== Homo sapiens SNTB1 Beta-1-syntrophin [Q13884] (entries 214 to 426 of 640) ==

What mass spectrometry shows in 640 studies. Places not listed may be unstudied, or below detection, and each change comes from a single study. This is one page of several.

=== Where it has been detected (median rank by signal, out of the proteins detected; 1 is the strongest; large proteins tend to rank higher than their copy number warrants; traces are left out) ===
• kidney; #2100 of 4200 (4 studies, 1600 to 2400)
• thrombus; #1600 of 2300 (1 study)
• MDA-MB-231-LM2 cells; #2400 of 5600 (1 study)
• RH36 cells; #2100 of 4300 (1 study)
• BEAS-2B cells; #1700 of 2600 (1 study)
• head and neck squamous cell carcinoma tumor; #3200 of 9200 (1 study)
• kidney tubular epithelial cells; #3200 of 9200 (1 study)
• ARPE-19 cells; #3000 of 8300 (1 study)
• SW1463 cells; #3100 of 8600 (1 study)
• NB4 cells; #2300 of 4900 (2 studies, 2100 to 2600)
• visceral adipose tissue; #1700 of 2500 (1 study)
• mobilized peripheral blood CD34+ cells; #3100 of 8300 (1 study)
• MM.1S cells; #2400 of 5300 (2 studies, 1900 to 2900)
• subcutaneous adipose tissue; #2300 of 4800 (2 studies, 2300 to 2400)
• LS180 cells; #3500 of 11000 (1 study)
• Calu-3 cells (Homo sapiens with Severe acute respiratory syndrome coronavirus 2); #2900 of 7400 (3 studies, 1000 to 3900)
• KG-1a cells; #2600 of 6000 (1 study)
• THP-1 cells; #2400 of 5000 (16 studies, middle half 1600 to 2800)
• Ishikawa cells; #2500 of 5400 (2 studies, 1600 to 3400)
• PC-3 cells; #2800 of 6900 (7 studies, 770 to 3700)
• diffuse intrinsic pontine glioma cells; #2100 of 3800 (1 study)
• Caco-2 cells; #2300 of 4700 (4 studies, 1700 to 3500)
• QBI-293 cells; #2900 of 7000 (1 study)
• LS174T cells; #2700 of 6000 (1 study)
• bone marrow mesenchymal stem cells; #2600 of 5500 (2 studies, 2200 to 3000)
• differentiated neurons; #2000 of 3200 (1 study)
• premotor cortex; #2100 of 3700 (1 study)
• lung tumor; #2600 of 5700 (4 studies, 1700 to 3800)
• CD8+ CAR-T cells; #2800 of 6400 (1 study)
• SU.86.86 cells; #3100 of 7900 (1 study)
• GP2d cells; #2800 of 6200 (1 study)
• kidney tubulointerstitium; #2900 of 6800 (1 study)
• embryonic stem cells; #3400 of 9000 (3 studies, 2600 to 4600)
• 293T cells; #3100 of 7600 (1 study)
• 293T cells (Homo sapiens with Severe acute respiratory syndrome coronavirus 2); #3100 of 7600 (1 study)
• JHOC-5 cells; #3000 of 6900 (2 studies, 2400 to 3500)
• spleen; #2000 of 3200 (1 study)
• PEO1 cells; #2900 of 6300 (1 study)
• Mast97 cells; #3400 of 8700 (1 study)
• fibroblasts; #3100 of 7300 (3 studies, 2000 to 3500)
• breast; #2900 of 6600 (2 studies, 2700 to 3200)
• low-grade serous ovarian carcinoma cell lines; #2700 of 5500 (1 study)
• melanoma tumor; #1900 of 2700 (1 study)
• skin; #2300 of 3900 (2 studies, 1300 to 3200)
• K029A cells; #3000 of 6600 (1 study)
• aortic valve; #2300 of 3800 (1 study)
• motor cortex; #2000 of 3000 (1 study)
• bone marrow plasma cells; #2400 of 4400 (2 studies, 1900 to 3000)
• RPE1 cells; #2700 of 5100 (2 studies, 2400 to 2900)
• HFFF-TERT fibroblasts (Homo sapiens with human cytomegalovirus); #2800 of 5800 (1 study)
• HL-60 cells; #2800 of 5500 (2 studies, 2400 to 3200)
• osteosarcoma cells; #3100 of 7100 (1 study)
• 1321N1 cells; #3900 of 11000 (1 study)
• liver metastasis; #3100 of 7000 (1 study)
• colon; #2900 of 5800 (2 studies, 2700 to 3100)
• mesenchymal stem cells; #3200 of 6900 (2 studies, 2200 to 4100)
• HSMM-C3 cells; #2400 of 4100 (1 study)
• bile duct; #2600 of 4600 (1 study)
• colorectal tumor; #3500 of 8000 (2 studies, 3000 to 3900)
• KM12 cells; #2900 of 5500 (2 studies, 2100 to 3700)
• interventricular septum; #2900 of 5400 (1 study)
• U-87 MG cells; #2800 of 5200 (2 studies, 1700 to 3800)
• IGROV1 cells; #2800 of 5200 (1 study)
• intermediate monocytes; #2500 of 4100 (1 study)
• endometrium; #2500 of 4000 (1 study)
• HEK293A cells; #2600 of 4400 (1 study)
• AGS cells; #2800 of 5300 (3 studies, 2600 to 3200)
• CD4+ T cells; #3500 of 7700 (2 studies, 3000 to 4000)
• induced regulatory T cells; #2300 of 3500 (1 study)
• RC-K8 cells; #3500 of 7800 (1 study)
• A375 cells; #3300 of 7100 (6 studies, 1900 to 3900)
• esophagus; #3100 of 5900 (2 studies, 2600 to 3500)
• paraganglioma; #2300 of 3500 (1 study)
• SW480 cells; #3600 of 7900 (5 studies, 2200 to 4500)
• vertebra bone marrow; #3000 of 5400 (1 study)
• AML blasts; #3100 of 5800 (2 studies, 2700 to 3400)
• Panc 10.05 cells; #3000 of 5500 (1 study)
• induced pluripotent stem cells; #3600 of 7700 (10 studies, middle half 3100 to 4100)
• Caco-2 cells (Homo sapiens with Severe acute respiratory syndrome coronavirus 2); #2900 of 5200 (3 studies, 1900 to 3500)
• heart left ventricle; #3400 of 6800 (2 studies)
• NIH:OVCAR-3 cells; #2900 of 4900 (1 study)
• MDA-MB-231 cells; #3200 of 5900 (11 studies, middle half 2500 to 3700)
• testis; #3100 of 5700 (1 study)
• left atrium; #3000 of 5300 (1 study)
• temporal cortex; #2900 of 4800 (2 studies, 2800 to 2900)
• skin tumor; #3300 of 6500 (1 study)
• HFFF-TERT fibroblasts (Homo sapiens with Human betaherpesvirus 5); #3500 of 7000 (2 studies, 3400 to 3600)
• Kasumi-1 cells; #3200 of 5900 (1 study)
• HCT116 cells; #3600 of 7400 (4 studies, 3200 to 7000)
• HEK293 Flp-In cells; #3900 of 8400 (1 study)
• TIG-3 cells; #3500 of 6700 (1 study)
• LM2 cells; #3600 of 7400 (1 study)
• naive T cells; #3100 of 5400 (1 study)
• iPSC-derived myoblasts; #3200 of 5700 (1 study)
• blood neutrophils; #2800 of 4300 (3 studies, 2300 to 3000)
• THP-1 cells (Homo sapiens with Semliki Forest virus); #3000 of 4900 (1 study)
• peripheral blood AML blasts; #3200 of 5500 (1 study)
• medulloblastoma; #3900 of 8200 (1 study)
• OVSAHO cells; #3000 of 5000 (1 study)
• SUM159PT cells; #3200 of 5600 (5 studies, 2000 to 3700)
• medulloblastoma tumor; #3900 of 8300 (1 study)
• left ventricle; #3400 of 6200 (3 studies, 3300 to 3600)
• iPSC-derived endothelial cells; #3600 of 6700 (1 study)
• ovarian carcinoma; #2900 of 4400 (1 study)
• AC16 cells; #3500 of 6500 (2 studies, 2800 to 4200)
• temporal artery; #2800 of 4200 (1 study)
• luminal progenitor cells; #3400 of 5800 (1 study)
• LPS141 cells; #3600 of 6600 (1 study)
• CD34+ bone marrow cells; #2800 of 4100 (1 study)
• transplanted colon organoids; #3100 of 4700 (1 study)
• KCNR cells; #4200 of 8700 (1 study)
• pelvis; #3300 of 5400 (1 study)
• right atrium; #3300 of 5200 (2 studies, 3000 to 3600)
• vertebra; #3400 of 5700 (1 study)
• GSC456 glioblastoma stem cells; #3800 of 7000 (1 study)
• HCCLM3 cells; #3500 of 5800 (1 study)
• fibroblasts (Homo sapiens with human cytomegalovirus); #3700 of 6600 (1 study)
• cultured adipocytes; #3500 of 6000 (1 study)
• fibroblasts (Homo sapiens with Human betaherpesvirus 5); #3800 of 6900 (1 study)
• neutrophils; #3200 of 5000 (1 study)
• HEK293T cells; #3900 of 7100 (9 studies, middle half 3400 to 5000)
• BJ-5ta cells; #3700 of 6400 (1 study)
• MelJuSo cells; #3300 of 5000 (2 studies, 2400 to 4200)
• hippocampal graft (Homo sapiens with Mus musculus); #4000 of 7600 (1 study)
• colon mucosa; #3300 of 4900 (1 study)
• HFF-1 cells (Homo sapiens with Human betaherpesvirus 5); #3300 of 5100 (1 study)
• KYSE-270 cells; #4300 of 8300 (1 study)
• breast tumor; #3900 of 6700 (1 study)
• T cells; #3400 of 5100 (3 studies, 1200 to 3400)
• embryoid bodies; #4000 of 7200 (1 study)
• UT-7 cells; #3600 of 5900 (1 study)
• hTERT RPE-1 cells; #4200 of 7800 (2 studies, 3300 to 5200)
• gastric cancer cell lines; #4100 of 7500 (1 study)
• RS4;11 cells; #3600 of 5800 (1 study)
• neural stem cells; #4500 of 8400 (2 studies, 4000 to 4900)
• Flp-In 293 cells; #4300 of 7700 (1 study)
• SK-MEL-2 cells; #4000 of 6600 (1 study)
• HEK293 cells; #4300 of 7600 (16 studies, middle half 3500 to 4800)
• HT-1080 cells; #4600 of 8500 (2 studies, 3900 to 5200)
• pelvis bone marrow; #3700 of 5500 (1 study)
• iPSC-derived cardiomyocytes; #4600 of 8800 (2 studies, 4200 to 5000)
• KBM-7 cells; #4300 of 7500 (1 study)
• D283 Med cells; #4900 of 9600 (1 study)
• KG-1 cells; #3900 of 6000 (1 study)
• cancer-associated fibroblasts; #4000 of 6400 (1 study)
• cervical squamous cell carcinoma cells; #4000 of 6300 (1 study)
• RCC4 cells; #4000 of 6300 (1 study)
• urothelial cells (Homo sapiens with BK polyomavirus); #4400 of 7500 (1 study)
• Ewing sarcoma cells; #4400 of 7300 (1 study)
• MAST109 cells; #4800 of 8700 (1 study)
• urothelial cells; #4500 of 7500 (1 study)
• ME-1 cells; #3900 of 5800 (1 study)
• iPSC-derived neural cells; #4800 of 8300 (1 study)
• iPSC-derived astrocytes; #4300 of 6800 (4 studies, 1300 to 4700)
• lentoid bodies; #5000 of 8700 (1 study)
• Flp-In T-REx 293 cells; #4900 of 8300 (1 study)
• myocardium; #4200 of 6000 (1 study)
• MEG-01 cells; #4600 of 7400 (1 study)
• OPM-2 cells; #4900 of 8100 (1 study)
• A549 cells (Homo sapiens with Influenza A virus); #5200 of 8800 (2 studies, 4400 to 5900)
• K562 cells; #5000 of 8100 (1 study)
• giant cell tumor of bone cells; #4700 of 7000 (1 study)
• BLM cells; #5000 of 7700 (1 study)
• glioma stem cells; #5300 of 8500 (2 studies, 4400 to 6100)
• HFFF2 cells; #4700 of 6700 (1 study)
• HAP1 cells; #5000 of 7600 (3 studies, 4000 to 5600)
• A-498 cells; #5000 of 7400 (1 study)
• SNU-C5 cells; #5300 of 8000 (1 study)
• SNU-C5 cells (Homo sapiens with Escherichia coli); #5700 of 9100 (1 study)
• IMR-90 cells; #5400 of 8100 (1 study)
• valve interstitial cells; #5300 of 7600 (1 study)
• lymphoma cell lines; #5800 of 9100 (1 study)
• HaCaT cells; #5700 of 8400 (1 study)
• prostate cancer cells; #6100 of 9600 (1 study)
• A549 cells; #5800 of 8700 (4 studies, 5200 to 6300)
• T-REx-293 cells; #6200 of 8900 (1 study)

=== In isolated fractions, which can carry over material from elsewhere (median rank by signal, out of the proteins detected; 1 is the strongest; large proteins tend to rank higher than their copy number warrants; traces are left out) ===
• retinal pigment epithelium, mitochondria-enriched fraction; #160 of 4100 (1 study)
• brain microvessels, microvessels; #220 of 1600 (1 study)
• cerebral cortex, microvessels; #430 of 6100 (1 study)
• PLB-985 cells, extracellular vesicles; #250 of 1400 (1 study)
• MIHA cells, extracellular vesicles; #340 of 1800 (1 study)
• virions (Zaire ebolavirus with Homo sapiens); #520 of 3300 (1 study)
• PLB-985 cells, extracellular vesicles (Homo sapiens with Aspergillus fumigatus); #350 of 1500 (1 study)
• COLO 205 cells, extracellular vesicles; #450 of 2100 (1 study)
• foreskin fibroblasts, nucleus; #680 of 4500 (1 study)
• MOLM-14 cells, extracellular vesicles; #640 of 2800 (1 study)
• iPSC-derived astrocytes, extracellular vesicles; #630 of 2700 (1 study)
• liver, microsomes; #770 of 3800 (1 study)
• ARPE-19 cells, early endosomes; #630 of 2600 (1 study)
• blood plasma, extracellular vesicles; #680 of 2700 (2 studies, 660 to 710)
• liver, low-speed pellet; #800 of 3600 (1 study)
• LAPC-4 cells, extracellular vesicles; #1200 of 5600 (1 study)
• Huh7 cells, cytoplasm; #1400 of 5700 (1 study)
• vascular smooth muscle cells, extracellular vesicles; #1200 of 3900 (1 study)
• spinal cord, synaptoneurosomes; #1500 of 5500 (1 study)
• engineered vascular tissue, ECM-enriched extract (guanidine); #1800 of 7800 (1 study)
• metastatic melanoma tissue, extracellular vesicles; #1600 of 6000 (1 study)
• engineered vascular tissue, soluble extract; #2000 of 8100 (1 study)

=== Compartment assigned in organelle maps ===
• plasma membrane; fibroblasts, liver, HEK293 cells, SGBS adipocytes
• mitochondrion (UniProt gives cell membrane and sarcolemma); NCI-H2009 cells, NCI-H727 cells

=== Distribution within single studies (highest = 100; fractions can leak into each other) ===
• biliary tract cancer cell lines 100, liver cancer cell lines 94, endometrium cancer cell lines 72, skin cancer cell lines 67, down to upper aerodigestive tract cancer cell lines 16
• HCC1187 cells 100, SK-BR-3 cells 90, BT-549 cells 47, LCC2 cells 38, down to MCF7 cells 27
• HCC1143 cells 100, HCC38 cells 34, SUM149PT cells 29, MDA-MB-157 cells 27, down to BT-20 cells 22
• HCC2157 cells 100, HCC1599 cells 55, MDA-MB-231 cells 47, MDA-MB-468 cells 35, down to HCC1937 cells 25
• hepatocytes 100, Kupffer cells 13, hepatic stellate cells 3
• foreskin fibroblasts 100, induced pluripotent stem cells 50, embryoid bodies 34
• HT-29 cells 100, induced pluripotent stem cells 58, RKO cells 15
• KOPN-8 cells cell surface 100, SEM cells cell surface 45, BV-173 cells cell surface 35, SUP-B15 cells cell surface 28, down to RS4;11 cells cell surface 14
• OCI-AML5 cells 100, MM6 cells 90, MOLM-13 cells 90, Mono-Mac-6 cells 83, down to SD-1 cells 6
• SK-MEL-1 cells 100, RPMI-7951 cells 89, A375 cells 45, SK-MEL-3 cells 22, down to G-361 cells 16
• TALL-104 cells 100, MHH-CALL-2 cells 78, NALM-6 cells 66, 697 cells 62, down to MOLT-3 cells 11
• TT cells 100, SU.86.86 cells 62, KYSE-270 cells 28, COR-L24 cells 1
• white adipose tissue 100, adipocytes 64, stromal vascular fraction 44